RB1CC1 – RB1-inducible coiled-coil 1, Sus scrofa

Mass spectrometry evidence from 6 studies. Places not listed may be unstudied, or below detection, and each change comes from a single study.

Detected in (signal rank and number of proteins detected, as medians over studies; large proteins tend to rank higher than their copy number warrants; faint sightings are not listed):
endometrium  rank 1400 of 5100 (1 study)
anterior pituitary cells  rank 1900 of 6400 (1 study)
right atrium  rank 2400 of 5200 (1 study)
left ventricle  rank 3000 of 5000 (1 study)
right ventricle  rank 3000 of 5000 (1 study)
left atrium  rank 3200 of 5200 (1 study)
pancreas  rank 3500 of 6000 (1 study)
caudate nucleus  rank 3400 of 5100 (1 study)
pancreatic ductal organoids  rank 4400 of 8300 (1 study)